## Proteins in the membrane fraction of the human glioblastoma invasive-margin cell line GIN28 (1 to 343 of 3782)

GIN28 was derived from the 5-ALA fluorescent infiltrative margin of a human IDH-wild-type glioblastoma, which serves as a model of the residual disease that drives recurrence. The cells were cultured in serum-containing DMEM, and membranes were pelleted at 10,000 g from a homogenate cleared of nuclei, then measured by label-free SWATH mass spectrometry.

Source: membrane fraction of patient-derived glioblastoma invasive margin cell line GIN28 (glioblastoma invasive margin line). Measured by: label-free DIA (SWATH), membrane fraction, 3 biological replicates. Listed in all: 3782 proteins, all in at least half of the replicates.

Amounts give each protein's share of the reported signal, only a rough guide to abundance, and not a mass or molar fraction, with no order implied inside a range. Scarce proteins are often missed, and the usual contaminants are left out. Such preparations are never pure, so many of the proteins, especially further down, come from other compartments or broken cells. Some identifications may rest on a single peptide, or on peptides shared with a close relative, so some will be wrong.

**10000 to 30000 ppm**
Symbol	Description	Known location
ACTG1	Actin, cytoplasmic 2	cytoplasm and cytoskeleton
ANXA2	Annexin A2	secreted and extracellular space
GAPDH	Glyceraldehyde-3-phosphate dehydrogenase	cytoplasm and cytosol

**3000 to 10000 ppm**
Gene	Protein	Known location
ABCB6	ATP-binding cassette sub-family B member 6	cell membrane and mitochondrion
AHNAK	Neuroblast differentiation-associated protein AHNAK	nucleus
ALDOA	Fructose-bisphosphate aldolase A	cytoplasm and myofibril
ANXA1	Annexin A1	nucleus and cytoplasm
ANXA5	Annexin A5	
CCT5	T-complex protein 1 subunit epsilon	cytoplasm and cytoskeleton
CFL1	Cofilin-1	nucleus and cytoplasm
CTSD	Cathepsin D	lysosome and melanosome
EEF1A1	Elongation factor 1-alpha 1	cytoplasm and nucleus
ENO1	Alpha-enolase	cytoplasm and cell membrane
GNAS	Guanine nucleotide-binding protein G(s) subunit alpha isoforms XLas	cell membrane and apical cell membrane
GNB4	Guanine nucleotide-binding protein subunit beta-4	
HSP90AA1	Heat shock protein HSP 90-alpha	nucleus and cytoplasm
HSP90AB1	Heat shock protein HSP 90-beta	cytoplasm and melanosome
HSP90B1	Endoplasmin	endoplasmic reticulum and sarcoplasmic reticulum lumen
HSPA5	Endoplasmic reticulum chaperone BiP	endoplasmic reticulum and melanosome
HSPE1	10 kDa heat shock protein, mitochondrial	mitochondrion
LDHA	L-lactate dehydrogenase A chain	cytoplasm
LGALS1	Galectin-1	secreted and extracellular space
NPM1	Nucleophosmin	nucleus and nucleolus
PFN1	Profilin-1	cytoplasm and cytoskeleton
PKM	Pyruvate kinase PKM	cytoplasm and nucleus
PPIA	Peptidyl-prolyl cis-trans isomerase A	cytoplasm and secreted
PPIB	Peptidyl-prolyl cis-trans isomerase B	virion and endoplasmic reticulum
RAB13	Ras-related protein Rab-13	cell membrane and cytoplasmic vesicle membrane
RPL27A	Large ribosomal subunit protein uL15	cytoplasm
RPS13	Small ribosomal subunit protein uS15	cytoplasm and nucleus
RPS16	Small ribosomal subunit protein uS9	cytoplasm and nucleus
RPS27A	Ubiquitin-ribosomal protein eS31 fusion protein	cytoplasm and nucleus
SLC25A6	ADP/ATP translocase 3	mitochondrion and membrane
TUBA1C	Tubulin alpha-1C chain	cytoplasm and cytoskeleton
TUBA4A	Tubulin alpha-4A chain	cytoplasm and cytoskeleton
TUBB	Tubulin beta chain	cytoplasm and cytoskeleton
TUBB3	Tubulin beta-3 chain	cytoplasm and cytoskeleton
TUBB6	Tubulin beta-6 chain	cytoplasm and cytoskeleton
VIM	Vimentin	cytoplasm and cytoskeleton
YWHAE	14-3-3 protein epsilon	nucleus and cytoplasm

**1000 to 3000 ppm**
Symbol	Description	Known location
ABCE1	ATP-binding cassette sub-family E member 1	cytoplasm and mitochondrion
ACTN4	Alpha-actinin-4	nucleus and cytoplasm
ALPL	Alkaline phosphatase, tissue-nonspecific isozyme	cell membrane and extracellular vesicle membrane
ANXA6	Annexin A6	cytoplasm and melanosome
ARF4	ADP-ribosylation factor 4	Golgi and membrane
ATP1A1	Sodium/potassium-transporting ATPase subunit alpha-1	cell membrane and basolateral cell membrane
ATP5F1A	ATP synthase F(1) complex subunit alpha, mitochondrial	mitochondrion and cell membrane
ATP5F1B	ATP synthase F(1) complex subunit beta, mitochondrial	mitochondrion
BSG	Basigin	melanosome and cell membrane
CALR	Calreticulin	endoplasmic reticulum and cytoplasm
CALU	Calumenin	endoplasmic reticulum and Golgi
CAND1	Cullin-associated NEDD8-dissociated protein 1	cytoplasm and nucleus
CANX	Calnexin	endoplasmic reticulum and mitochondrion
CAV1	Caveolin-1	Golgi and cell membrane
CD151	CD151 antigen	cell membrane
CD44	CD44 antigen	cell membrane and cell projection
CD47	Leukocyte surface antigen CD47	cell membrane
CD59	CD59 glycoprotein	cell membrane and secreted
CKAP4	Cytoskeleton-associated protein 4	endoplasmic reticulum and cell membrane
COL6A3	Collagen alpha-3(VI) chain	secreted and extracellular space
COX4I1	Cytochrome c oxidase subunit 4 isoform 1, mitochondrial	mitochondrion
COX6C	Cytochrome c oxidase subunit 6C	mitochondrion
CS	Citrate synthase, mitochondrial	mitochondrion
CYB5R3	NADH-cytochrome b5 reductase 3	endoplasmic reticulum and mitochondrion
CYCS	Cytochrome c	mitochondrion
DDOST	Dolichyl-diphosphooligosaccharide--protein glycosyltransferase 48 kDa subunit	endoplasmic reticulum
EEF1G	Elongation factor 1-gamma	
EEF2	Elongation factor 2	cytoplasm and nucleus
EIF4A1	Eukaryotic initiation factor 4A-I	cytoplasm and perinuclear region
EIF4A3	Eukaryotic initiation factor 4A-III	nucleus and cytoplasm
EIF5A	Eukaryotic translation initiation factor 5A-1	cytoplasm and nucleus
FAU	Ubiquitin-like FUBI-ribosomal protein eS30 fusion protein	cytoplasm and nucleus
FLNA	Filamin-A	cytoplasm and cell cortex
GANAB	Neutral alpha-glucosidase AB	endoplasmic reticulum and Golgi
GNAI2	Guanine nucleotide-binding protein G(i) subunit alpha-2	cytoplasm and cytoskeleton
GNB1	Guanine nucleotide-binding protein G(I)/G(S)/G(T) subunit beta-1	
H1-1	Histone H1.1	nucleus and chromosome
H2AX	Histone H2AX	nucleus and chromosome
H2BC12/H2BC12L/H2BC5/…	Histone H2B type 1-K	nucleus and chromosome
H4C1	Histone H4	nucleus and chromosome
HLA-A	HLA class I histocompatibility antigen, A alpha chain	cell membrane and endoplasmic reticulum
HNRNPA1	Heterogeneous nuclear ribonucleoprotein A1	nucleus and cytoplasm
HNRNPK	Heterogeneous nuclear ribonucleoprotein K	cytoplasm and nucleus
HSPA8	Heat shock cognate 71 kDa protein	cytoplasm and melanosome
HSPA9	Stress-70 protein, mitochondrial	mitochondrion and nucleus
HSPD1	60 kDa heat shock protein, mitochondrial	mitochondrion
IKBIP	Inhibitor of nuclear factor kappa-B kinase-interacting protein	endoplasmic reticulum
ITGB1	Integrin beta-1	cell membrane and cell projection
ITGB6	Integrin beta-6	cell membrane and cell junction
LDHB	L-lactate dehydrogenase B chain	cytoplasm and mitochondrion
LRRC59	Leucine-rich repeat-containing protein 59	microsome membrane and endoplasmic reticulum
MDH2	Malate dehydrogenase, mitochondrial	mitochondrion
MSN	Moesin	cell membrane and cytoplasm
MYH9	Myosin-9	cytoplasm and cytoskeleton
NME2	Nucleoside diphosphate kinase B	cytoplasm and cell projection
P4HB	Protein disulfide-isomerase	endoplasmic reticulum and melanosome
PCBP2	Poly(rC)-binding protein 2	nucleus and cytoplasm
PDIA3	Protein disulfide-isomerase A3	endoplasmic reticulum and melanosome
PDIA4	Protein disulfide-isomerase A4	endoplasmic reticulum and melanosome
PDIA6	Protein disulfide-isomerase A6	endoplasmic reticulum and cell membrane
PGK1	Phosphoglycerate kinase 1	cytoplasm and cytosol
PHB1	Prohibitin 1	mitochondrion and nucleus
PLOD2	Procollagen-lysine,2-oxoglutarate 5-dioxygenase 2	rough endoplasmic reticulum membrane
PRDX1	Peroxiredoxin-1	cytoplasm and melanosome
PRDX2	Peroxiredoxin-2	cytoplasm
PRDX3	Thioredoxin-dependent peroxide reductase, mitochondrial	mitochondrion and cytoplasm
PRDX4	Peroxiredoxin-4	cytoplasm and endoplasmic reticulum
PRKCSH	Glucosidase 2 subunit beta	endoplasmic reticulum
PSMA4	Proteasome subunit alpha type-4	cytoplasm and nucleus
QARS1	Glutamine--tRNA ligase	cytoplasm and cytosol
RAB11B	Ras-related protein Rab-11B	recycling endosome membrane and cytoplasmic vesicle
RAB15	Ras-related protein Rab-15	cell membrane
RAB5C	Ras-related protein Rab-5C	cell membrane and early endosome membrane
RAB7A	Ras-related protein Rab-7a	cytoplasmic vesicle and phagosome membrane
RAC1	Ras-related C3 botulinum toxin substrate 1	cell membrane and melanosome
RACK1	Small ribosomal subunit protein RACK1	cell membrane and cytoplasm
RALA	Ras-related protein Ral-A	cell membrane and cleavage furrow
RAN	GTP-binding nuclear protein Ran	nucleus and cytoplasm
RAP1A	Ras-related protein Rap-1A	cell membrane and cytoplasm
RPL10	Large ribosomal subunit protein uL16	cytoplasm
RPL10A	Large ribosomal subunit protein uL1	cytoplasm
RPL11	Large ribosomal subunit protein uL5	nucleus and nucleolus
RPL12	Large ribosomal subunit protein uL11	cytoplasm
RPL13	Large ribosomal subunit protein eL13	cytoplasm
RPL13A	Large ribosomal subunit protein uL13	cytoplasm
RPL14	Large ribosomal subunit protein eL14	cytoplasm
RPL15	Large ribosomal subunit protein eL15	cytoplasm
RPL17	Large ribosomal subunit protein uL22	cytoplasm
RPL18	Large ribosomal subunit protein eL18	cytoplasm and cytosol
RPL19	Large ribosomal subunit protein eL19	cytoplasm
RPL21	Large ribosomal subunit protein eL21	cytoplasm and cytosol
RPL22	Large ribosomal subunit protein eL22	cytoplasm
RPL23	Large ribosomal subunit protein uL14	cytoplasm
RPL23A	Large ribosomal subunit protein uL23	cytoplasm and nucleus
RPL24	Large ribosomal subunit protein eL24	cytoplasm
RPL26	Large ribosomal subunit protein uL24	cytoplasm
RPL27	Large ribosomal subunit protein eL27	cytoplasm and cytosol
RPL28	Large ribosomal subunit protein eL28	cytoplasm
RPL3	Large ribosomal subunit protein uL3	nucleus and nucleolus
RPL30	Large ribosomal subunit protein eL30	cytoplasm
RPL31	Large ribosomal subunit protein eL31	cytoplasm
RPL32	Large ribosomal subunit protein eL32	cytoplasm
RPL34	Large ribosomal subunit protein eL34	cytoplasm and cytosol
RPL35	Large ribosomal subunit protein uL29	cytoplasm
RPL35A	Large ribosomal subunit protein eL33	cytoplasm
RPL4	Large ribosomal subunit protein uL4	cytoplasm
RPL5	Large ribosomal subunit protein uL18	cytoplasm and nucleus
RPL6	Large ribosomal subunit protein eL6	cytoplasm and cytosol
RPL7	Large ribosomal subunit protein uL30	cytoplasm
RPL7A	Large ribosomal subunit protein eL8	cytoplasm
RPL8	Large ribosomal subunit protein uL2	cytoplasm
RPL9	Large ribosomal subunit protein uL6	cytoplasm
RPLP0	Large ribosomal subunit protein uL10	nucleus and cytoplasm
RPN1	Dolichyl-diphosphooligosaccharide--protein glycosyltransferase subunit 1	endoplasmic reticulum and melanosome
RPS10	Small ribosomal subunit protein eS10	cytoplasm and nucleus
RPS11	Small ribosomal subunit protein uS17	cytoplasm and nucleus
RPS12	Small ribosomal subunit protein eS12	cytoplasm and nucleus
RPS14	Small ribosomal subunit protein uS11	cytoplasm and nucleus
RPS15A	Small ribosomal subunit protein uS8	cytoplasm and nucleus
RPS18	Small ribosomal subunit protein uS13	cytoplasm
RPS19	Small ribosomal subunit protein eS19	cytoplasm and nucleus
RPS2	Small ribosomal subunit protein uS5	cytoplasm and nucleus
RPS20	Small ribosomal subunit protein uS10	cytoplasm
RPS21	Small ribosomal subunit protein eS21	cytoplasm and cytosol
RPS23	Small ribosomal subunit protein uS12	cytoplasm and cytosol
RPS25	Small ribosomal subunit protein eS25	cytoplasm
RPS26	Small ribosomal subunit protein eS26	cytoplasm and cytosol
RPS28	Small ribosomal subunit protein eS28	cytoplasm and cytosol
RPS3	Small ribosomal subunit protein uS3	cytoplasm and nucleus
RPS3A	Small ribosomal subunit protein eS1	cytoplasm and nucleus
RPS4X	Small ribosomal subunit protein eS4, X isoform	cytoplasm and nucleus
RPS5	Small ribosomal subunit protein uS7	cytoplasm and nucleus
RPS6	Small ribosomal subunit protein eS6	cytoplasm and nucleus
RPS7	Small ribosomal subunit protein eS7	cytoplasm and cytoskeleton
RPS8	Small ribosomal subunit protein eS8	cytoplasm and membrane
RPS9	Small ribosomal subunit protein uS4	cytoplasm and nucleus
RPSA	Small ribosomal subunit protein uS2	cell membrane and cytoplasm
S100A10	Protein S100-A10	
SEC61A1	Protein transport protein Sec61 subunit alpha isoform 1	endoplasmic reticulum
SEPTIN2	Septin-2	cytoplasm and cytoskeleton
SEPTIN7	Septin-7	cytoplasm and chromosome
SERPINH1	Serpin H1	endoplasmic reticulum
SLC25A3	Solute carrier family 25 member 3	mitochondrion
SLC25A5	ADP/ATP translocase 2	mitochondrion and membrane
SLC2A1	Solute carrier family 2, facilitated glucose transporter member 1	cell membrane and melanosome
SLC3A2	Amino acid transporter heavy chain SLC3A2	apical cell membrane and cell membrane
SND1	Staphylococcal nuclease domain-containing protein 1	cytoplasm and nucleus
SRC	Proto-oncogene tyrosine-protein kinase Src	cell membrane and mitochondrion
SSBP1	Single-stranded DNA-binding protein, mitochondrial	mitochondrion
TAGLN2	Transgelin-2	
TFRC	Transferrin receptor protein 1	cell membrane and melanosome
THY1	Thy-1 membrane glycoprotein	cell membrane
TPI1	Triosephosphate isomerase	cytoplasm
TUBB4B	Tubulin beta-4B chain	cytoplasm and cytoskeleton
UGT2B17/UGT2B15/UGT2B4/…	UDP-glucuronosyltransferase 2B17	endoplasmic reticulum
VDAC1	Non-selective voltage-gated ion channel VDAC1	mitochondrion and cell membrane
VDAC2	Non-selective voltage-gated ion channel VDAC2	mitochondrion and membrane
YWHAH	14-3-3 protein eta	
YWHAZ	14-3-3 protein zeta/delta	cytoplasm and melanosome

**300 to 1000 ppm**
Symbol	Protein name	Known location
ACTN1	Alpha-actinin-1	cytoplasm and cytoskeleton
AHSA1	Activator of 90 kDa heat shock protein ATPase homolog 1	cytoplasm and cytosol
ANP32B	Acidic leucine-rich nuclear phosphoprotein 32 family member B	nucleus and cytoplasm
APMAP	Adipocyte plasma membrane-associated protein	membrane
ARF6	ADP-ribosylation factor 6	cytoplasm and cytosol
ASPH	Aspartyl/asparaginyl beta-hydroxylase	endoplasmic reticulum and sarcoplasmic reticulum membrane
ATAD3A	ATPase family AAA domain-containing protein 3A	mitochondrion
ATP1B3	Sodium/potassium-transporting ATPase subunit beta-3	apical cell membrane and basolateral cell membrane
ATP5F1C	ATP synthase F(1) complex subunit gamma, mitochondrial	mitochondrion
ATP5MG	ATP synthase F(0) complex subunit g, mitochondrial	mitochondrion
ATP5PO	ATP synthase peripheral stalk subunit OSCP, mitochondrial	mitochondrion
BCAP31	B-cell receptor-associated protein 31	endoplasmic reticulum
C1QBP	Complement component 1 Q subcomponent-binding protein, mitochondrial	mitochondrion and nucleus
CAP1	Adenylyl cyclase-associated protein 1	cell membrane
CAPRIN1	Caprin-1	cytoplasm and cytoplasmic ribonucleoprotein granule
CAPZA2	F-actin-capping protein subunit alpha-2	
CD63	CD63 antigen	cell membrane and lysosome
CDC42	Cell division control protein 42 homolog	cell membrane and cytoplasm
CLIC1	Chloride intracellular channel protein 1	nucleus and cytoplasm
CLTC	Clathrin heavy chain 1	cytoplasmic vesicle membrane and membrane
CNN3	Calponin-3	
COL6A2	Collagen alpha-2(VI) chain	secreted and extracellular space
COTL1	Coactosin-like protein	cytoplasm and cytoskeleton
CTSB	Cathepsin B	lysosome and melanosome
DLD	Dihydrolipoyl dehydrogenase, mitochondrial	mitochondrion and nucleus
DPAGT1	UDP-N-acetylglucosamine--dolichyl-phosphate N-acetylglucosaminephosphotransferase	endoplasmic reticulum
DSG2	Desmoglein-2	cell membrane and cell junction
DSTN	Destrin	
DTYMK	Thymidylate kinase	
DVL2	Segment polarity protein dishevelled homolog DVL-2	cell membrane and cytoplasm
EDIL3	EGF-like repeat and discoidin I-like domain-containing protein 3	secreted
EEF1D	Elongation factor 1-delta	nucleus
EHD2	EH domain-containing protein 2	cell membrane and membrane
ERLIN2	Erlin-2	endoplasmic reticulum
ERP29	Endoplasmic reticulum resident protein 29	endoplasmic reticulum and melanosome
ETFA	Electron transfer flavoprotein subunit alpha, mitochondrial	mitochondrion
FKBP10	Peptidyl-prolyl cis-trans isomerase FKBP10	endoplasmic reticulum
G3BP1	Ras GTPase-activating protein-binding protein 1	cytoplasm and cytosol
GNAI3	Guanine nucleotide-binding protein G(i) subunit alpha-3	cytoplasm and cell membrane
GNB2	Guanine nucleotide-binding protein G(I)/G(S)/G(T) subunit beta-2	cytoplasm and perinuclear region
GSTP1	Glutathione S-transferase P	cytoplasm and mitochondrion
H1-4	Histone H1.4	nucleus and chromosome
H1-5	Histone H1.5	nucleus and chromosome
H3C1/H3-3A/H3C15	Histone H3.1	nucleus and chromosome
HADHA	Trifunctional enzyme subunit alpha, mitochondrial	mitochondrion
HADHB	Trifunctional enzyme subunit beta, mitochondrial	mitochondrion and endoplasmic reticulum
HINT1	Adenosine 5'-monophosphoramidase HINT1	cytoplasm and nucleus
HK1	Hexokinase-1	mitochondrion and cytoplasm
HLA-B	HLA class I histocompatibility antigen, B alpha chain	cell membrane and endoplasmic reticulum
HMGB1	High mobility group protein B1	nucleus and chromosome
HNRNPA2B1	Heterogeneous nuclear ribonucleoproteins A2/B1	nucleus and nucleoplasm
HNRNPC	Heterogeneous nuclear ribonucleoproteins C1/C2	nucleus
HNRNPM	Heterogeneous nuclear ribonucleoprotein M	nucleus and nucleolus
HNRNPR	Heterogeneous nuclear ribonucleoprotein R	nucleus and microsome
HSD17B12	Very-long-chain 3-oxoacyl-CoA reductase	endoplasmic reticulum
HSPB1	Heat shock protein beta-1	cytoplasm and nucleus
HYOU1	Hypoxia up-regulated protein 1	endoplasmic reticulum
IGF2R	Cation-independent mannose-6-phosphate receptor	Golgi and endosome membrane
ITGA3	Integrin alpha-3	cell membrane and cell projection
ITGA5	Integrin alpha-5	cell membrane and cell junction
LAMP1	Lysosome-associated membrane glycoprotein 1	lysosome and endosome membrane
LAMP2	Lysosome-associated membrane glycoprotein 2	lysosome and endosome membrane
LMAN2	Vesicular integral-membrane protein VIP36	endoplasmic reticulum and Golgi
MGST1	Microsomal glutathione S-transferase 1	endoplasmic reticulum and mitochondrion
MIF	Macrophage migration inhibitory factor	secreted and cytoplasm
MIPEP	Mitochondrial intermediate peptidase	mitochondrion
MMP14	Matrix metalloproteinase-14	cell membrane and melanosome
MT-CO2	Cytochrome c oxidase subunit 2	mitochondrion
MYL9	Myosin regulatory light polypeptide 9	cytoplasm and cytoskeleton
MYOF	Myoferlin	cell membrane and nucleus
NAP1L1	Nucleosome assembly protein 1-like 1	nucleus and melanosome
NCL	Nucleolin	nucleus and nucleolus
NT5E	5'-nucleotidase	cell membrane
P4HA2	Prolyl 4-hydroxylase subunit alpha-2	endoplasmic reticulum
PA2G4	Proliferation-associated protein 2G4	cytoplasm and nucleus
PABPC1	Polyadenylate-binding protein 1	cytoplasm and stress granule
PABPC4	Polyadenylate-binding protein 4	cytoplasm
PARK7	Parkinson disease protein 7	cell membrane and cytoplasm
PHB2	Prohibitin-2	mitochondrion and cytoplasm
PLEC	Plectin	cytoplasm and cytoskeleton
PRKCA	Protein kinase C alpha type	cytoplasm and cell membrane
PSMD8	26S proteasome non-ATPase regulatory subunit 8	
PTBP1	Polypyrimidine tract-binding protein 1	nucleus
PTGES3	Prostaglandin E synthase 3	cytoplasm
RAB1A	Ras-related protein Rab-1A	Golgi and endoplasmic reticulum
RAB2A	Ras-related protein Rab-2A	endoplasmic reticulum and melanosome
RAP2B	Ras-related protein Rap-2b	recycling endosome membrane
RCN1	Reticulocalbin-1	endoplasmic reticulum
REEP5	Receptor expression-enhancing protein 5	endoplasmic reticulum and sarcoplasmic reticulum membrane
RHOC	Rho-related GTP-binding protein RhoC	cell membrane and cleavage furrow
RPL18A	Large ribosomal subunit protein eL20	cytoplasm
RPL29	Large ribosomal subunit protein eL29	cytoplasm
RPL36	Large ribosomal subunit protein eL36	cytoplasm and cytosol
RPL36A	Large ribosomal subunit protein eL42	cytoplasm
RPL38	Large ribosomal subunit protein eL38	cytoplasm
RPN2	Dolichyl-diphosphooligosaccharide--protein glycosyltransferase subunit 2	endoplasmic reticulum
RPS15	Small ribosomal subunit protein uS19	cytoplasm
RPS17	Small ribosomal subunit protein eS17	cytoplasm and nucleus
RPS24	Small ribosomal subunit protein eS24	cytoplasm and nucleus
RPS27	Small ribosomal subunit protein eS27	cytoplasm and nucleus
RPS29	Small ribosomal subunit protein uS14	cytoplasm and cytosol
RRBP1	Ribosome-binding protein 1	endoplasmic reticulum
RTN3	Reticulon-3	endoplasmic reticulum and Golgi
RTN4	Reticulon-4	endoplasmic reticulum and cell membrane
SCP2	Sterol carrier protein 2	peroxisome and cytoplasm
SEC22B	Vesicle-trafficking protein SEC22b	endoplasmic reticulum and Golgi
SEPTIN11	Septin-11	cytoplasm and cytoskeleton
SEPTIN8	Septin-8	cytoplasm and cytoskeleton
SEPTIN9	Septin-9	cytoplasm and cytoskeleton
SET	Protein SET	cytoplasm and cytosol
SFPQ	Splicing factor, proline- and glutamine-rich	nucleus and cytoplasm
SHMT2	Serine hydroxymethyltransferase, mitochondrial	mitochondrion and cytoplasm
SLC1A5	Neutral amino acid transporter B(0)	cell membrane and melanosome
SLC39A14	Metal cation symporter ZIP14	cell membrane and apical cell membrane
SOD2	Superoxide dismutase [Mn], mitochondrial	mitochondrion
SRSF2	Serine/arginine-rich splicing factor 2	nucleus and nucleoplasm
SSR1	Translocon-associated protein subunit alpha	endoplasmic reticulum
SSR4	Translocon-associated protein subunit delta	endoplasmic reticulum
STEAP3	Metalloreductase STEAP3	endosome membrane
SURF4	Surfeit locus protein 4	endoplasmic reticulum and Golgi
SYNCRIP	Heterogeneous nuclear ribonucleoprotein Q	cytoplasm and microsome
SYPL1	Synaptophysin-like protein 1	cytoplasmic vesicle membrane and melanosome
TACO1	Translational activator of cytochrome c oxidase 1	mitochondrion
TKT	Transketolase	
TMED9	Transmembrane emp24 domain-containing protein 9	endoplasmic reticulum and Golgi
TPM3	Tropomyosin alpha-3 chain	cytoplasm and cytoskeleton
TPM4	Tropomyosin alpha-4 chain	cytoplasm and cytoskeleton
TPT1	Translationally-controlled tumor protein	cytoplasm
TUFM	Elongation factor Tu, mitochondrial	mitochondrion
TXN	Thioredoxin	nucleus and cytoplasm
TXNDC5	Thioredoxin domain-containing protein 5	endoplasmic reticulum
U2SURP	U2 snRNP-associated SURP motif-containing protein	nucleus
UCHL1	Ubiquitin carboxyl-terminal hydrolase isozyme L1	cytoplasm and endoplasmic reticulum
UQCRC1	Cytochrome b-c1 complex subunit 1, mitochondrial	mitochondrion
VAT1	Synaptic vesicle membrane protein VAT-1 homolog	cytoplasm and mitochondrion
VCAM1	Vascular cell adhesion protein 1	cell membrane and secreted
VCP	Transitional endoplasmic reticulum ATPase	cytoplasm and cytosol
VDAC3	Non-selective voltage-gated ion channel VDAC3	mitochondrion and membrane
WDR1	WD repeat-containing protein 1	cytoplasm and cytoskeleton
XRCC5	X-ray repair cross-complementing protein 5	nucleus and nucleolus
XRCC6	X-ray repair cross-complementing protein 6	nucleus and chromosome
YBX1	Y-box-binding protein 1	cytoplasm and nucleus
YWHAG	14-3-3 protein gamma	cytoplasm and cytosol
ZC3HAV1	Zinc finger CCCH-type antiviral protein 1	cytoplasm and nucleus

Glycolytic enzymes, including GAPDH, enolase, lactate dehydrogenase A, aldolase A and pyruvate kinase, are unusually prominent for a membrane preparation. This likely reflects the crude nature of the pellet. ER chaperones such as BiP, endoplasmin and calreticulin are also high, consistent with endoplasmic reticulum membranes in the fraction.